## Rab3d (Ras-related protein Rab-3) in Mesocricetus auratus

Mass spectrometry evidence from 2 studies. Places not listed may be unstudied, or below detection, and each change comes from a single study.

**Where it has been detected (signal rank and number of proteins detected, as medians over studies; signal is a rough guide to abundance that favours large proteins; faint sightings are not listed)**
inferior colliculus: #990 of 5000 (1 study)
BHK-21 cells: #4800 of 7000 (1 study)

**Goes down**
4 °C cold exposure vs 37 °C, in hamster BHK-21 fibroblast cells: 1.3x (n=4)